Homo sapiens Utp12 domain-containing protein (LOC102724159)

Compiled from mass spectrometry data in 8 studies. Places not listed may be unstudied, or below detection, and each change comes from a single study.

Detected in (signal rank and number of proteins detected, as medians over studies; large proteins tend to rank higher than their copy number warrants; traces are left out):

* Flp-In T-REx 293 cells — #700 of 8300 (1 study)
* T2 cells — #600 of 4700 (1 study)
* MEL202 R625G-DEG cells — #1400 of 7900 (1 study)
* HT-29 cells — #2000 of 9400 (2 studies, 1700 to 2300)
* craniopharyngioma — #2800 of 5300 (1 study)
* THP-1 cells — #3700 of 7100 (1 study)

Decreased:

* chronic heat stress 39 °C for 4 days vs 37 °C, Hsp90α knockout, in human HEK293T cells: 2.9× (n=3)
* chronic heat stress 39 °C for 4 days vs 37 °C, Hsp90β knockout, in human HEK293T cells: 1.6× (n=3)

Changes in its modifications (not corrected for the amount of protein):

* T746 phosphorylation (A0A0B4J2E5): additional 10% serum (10 min) vs untreated, in human SU-DHL-4 cells: 2.9× higher (n=4)